Ccdc54, Coiled-coil domain-containing protein 54, Mus musculus [Q9DAL3]

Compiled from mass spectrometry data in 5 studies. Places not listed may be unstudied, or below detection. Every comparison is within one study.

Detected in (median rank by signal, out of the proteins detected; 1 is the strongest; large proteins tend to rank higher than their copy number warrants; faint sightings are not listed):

• testis [rank 2300 of 5900 (3 studies, 2300 to 2600)]
• round spermatids [rank 2400 of 5200 (1 study)]

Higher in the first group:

• round spermatids vs late diplotene spermatocytes — sorted male germ cells from mouse testis — quantified only in Round spermatids (n=3)
• zygotene vs leptotene spermatocytes — sorted male germ cells from mouse testis — quantified only in Zygotene (n=3)
• early pachytene vs zygotene spermatocytes — sorted male germ cells from mouse testis — 2.3× (n=3)

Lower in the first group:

• Mov10l1 conditional knockout vs littermate control — testes of adult mice — 19× (n=5)